== mtr (Methionine synthase) in Danio rerio ==

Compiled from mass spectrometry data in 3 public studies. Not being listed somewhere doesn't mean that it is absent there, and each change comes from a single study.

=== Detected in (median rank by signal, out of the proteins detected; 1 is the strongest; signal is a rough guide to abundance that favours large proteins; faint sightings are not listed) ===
liver	#2000 of 5200 (1 study)
PAC2 cells	#2700 of 6400 (1 study)
larval trunk	#3700 of 6800 (1 study)

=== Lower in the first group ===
zebrafish PAC2 embryonic cell line cultured cells | day 28 (late stationary phase) vs day 4 (early exponential phase) | 3.3-fold (n=3)
zebrafish PAC2 embryonic cell line cultured cells | day 18 (early stationary phase) vs day 7 (mid-exponential phase) | 3.4-fold (n=3)